Pseudomonas aeruginosa PA3761 N-Acetyl-D-Glucosamine phosphotransferase system transporter [Q9HXN4]

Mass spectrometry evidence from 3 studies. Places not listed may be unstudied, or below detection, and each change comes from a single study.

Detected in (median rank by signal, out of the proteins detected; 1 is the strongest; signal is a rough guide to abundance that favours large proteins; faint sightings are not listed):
• cultured cells: #1600 of 3000 (2 studies)
• cultured cells (Pseudomonas aeruginosa with Pseudomonas phage phiKZ): #1800 of 3300 (1 study)

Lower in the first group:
• oxaborole-resistant mutant 5 vs wild type, in Pseudomonas aeruginosa cultured in LB medium to early stationary phase: 1.6x (n=4)
• 10 µM D3 vs DMSO, in Pseudomonas aeruginosa PAO1 cells: 1.7x (n=4)